**lactb2, Endoribonuclease LACTB2 in Danio rerio [Q6NYF0]**

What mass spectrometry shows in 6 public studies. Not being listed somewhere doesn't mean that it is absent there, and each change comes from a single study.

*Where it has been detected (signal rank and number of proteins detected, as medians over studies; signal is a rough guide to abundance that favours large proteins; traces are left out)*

• liver  rank 1300 of 5200 (1 study)
• atrium  rank 2400 of 5300 (1 study)
• ventricle  rank 2400 of 5000 (1 study)
• sperm  rank 2600 of 4700 (1 study)
• embryo  rank 2600 of 3800 (1 study)
• larval trunk  rank 3900 of 5700 (1 study)
• PAC2 cells  rank 4400 of 6400 (1 study)

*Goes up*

• zebrafish PAC2 embryonic cell line cultured cells; day 14 (stationary phase) vs day 8 (exponential phase): 1.8x (n=4)
• zebrafish PAC2 embryonic cell line cultured cells; day 28 (late stationary phase) vs day 4 (early exponential phase): 1.5x (n=3)
• zebrafish PAC2 embryonic cell line cultured cells; day 18 (early stationary phase) vs day 7 (mid-exponential phase): 1.6x (n=3)